TGGT1_223050 (Ribosomal protein RPS20) in Toxoplasma gondii

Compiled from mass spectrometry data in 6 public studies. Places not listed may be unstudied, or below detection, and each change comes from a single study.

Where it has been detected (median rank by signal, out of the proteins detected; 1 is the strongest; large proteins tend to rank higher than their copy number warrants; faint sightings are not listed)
- cultured cells  no. 170 of 2600 (1 study)
- tachyzoites  no. 220 of 4400 (3 studies, 210 to 790)

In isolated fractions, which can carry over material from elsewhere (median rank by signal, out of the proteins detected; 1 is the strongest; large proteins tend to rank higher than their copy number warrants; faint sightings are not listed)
- tachyzoites, cytoskeleton  no. 240 of 980 (1 study)

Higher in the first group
- cultured human cells | Toxoplasma gondii infection vs uninfected | quantified only in infected (n=6)